Chromo domain-containing protein (PF3D7_1140700) in Plasmodium falciparum

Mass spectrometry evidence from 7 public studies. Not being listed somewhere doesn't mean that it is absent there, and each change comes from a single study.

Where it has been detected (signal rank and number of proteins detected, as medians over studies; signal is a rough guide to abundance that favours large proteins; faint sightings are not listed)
* asexual blood stage (Plasmodium falciparum with Homo sapiens): no. 1600 of 5900 (1 study)
* cultured cells (Plasmodium falciparum with Homo sapiens): no. 1500 of 2500 (1 study)
* cultured cells: no. 2200 of 3800 (2 studies, 1600 to 2800)
* gametocytes: no. 2800 of 4300 (1 study)

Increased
* GID2 knockout vs wild type, in Plasmodium falciparum parasites in cultured human red blood cells, whole cell lysate: 1.7× (n=5)

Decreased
* DPL deletion vs wild type, day 6, in Plasmodium falciparum IGP2 gametocytes in cultured human red blood cells: 1.8× (n=4)

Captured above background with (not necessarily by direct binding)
* H3K9me3 peptide vs unmodified peptide, in histone H3 tail peptide pull-downs from nuclear extract of mixed-stage asexual Plasmodium falciparum 3D7 parasites: 9.5× (n=4)
* rapalog-induced miniTurbo recruitment to PfVAP vs no rapalog, in streptavidin pull-downs from Plasmodium falciparum 3D7 blood-stage parasites expressing 2xFKBP-PfVAP and FRB-miniTurbo: 2.2× (n=3)
* PfAP2-P-3HA pull-down vs control pull-down, in anti-HA immunoprecipitates from Plasmodium falciparum DiCre clone II3 parasites in human erythrocytes at 16 h post-invasion: quantified only in PfAP2-P-3HA IP (n=3)